SAUSA300_1214 (Aromatic amino acid beta-eliminating lyase/threonine aldolase domain-containing protein) in Staphylococcus aureus

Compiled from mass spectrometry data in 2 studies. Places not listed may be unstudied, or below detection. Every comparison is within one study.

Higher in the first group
* 6 h vs 3 h of growth, in cells of Staphylococcus aureus USA300 LAC grown in TSB: 1.6× (n=4)
* 16 h vs 3 h of growth, in cells of Staphylococcus aureus USA300 LAC grown in TSB: 1.7× (n=4)

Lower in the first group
* 500 µM 2,2-dipyridyl (6 h) vs untreated, in Staphylococcus aureus USA300 LAC wild-type cells grown in TSB: 1.8× (n=3)